**Amuc_1091 (Cytochrome-c peroxidase) in Akkermansia muciniphila [B2UR32]**

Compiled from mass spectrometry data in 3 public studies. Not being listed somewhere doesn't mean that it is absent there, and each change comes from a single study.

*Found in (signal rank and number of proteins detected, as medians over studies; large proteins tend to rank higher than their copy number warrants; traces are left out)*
cultured cells — no. 280 of 1100 (2 studies, 270 to 290)
feces (Mus musculus with Bacteroides caecimuris with Akkermansia muciniphila) — no. 2000 of 3900 (1 study)

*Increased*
added Akkermansia muciniphila vs Bacteroides caecimuris alone, in control mice [feces of gnotobiotic mice colonized with Bacteroides caecimuris]: quantified only in wild type, +Akkermansia (n=6)
added Akkermansia muciniphila vs Bacteroides caecimuris alone, in Hsp60-deleted mice [feces of gnotobiotic mice colonized with Bacteroides caecimuris]: quantified only in Hsp60 deletion, +Akkermansia (n=6)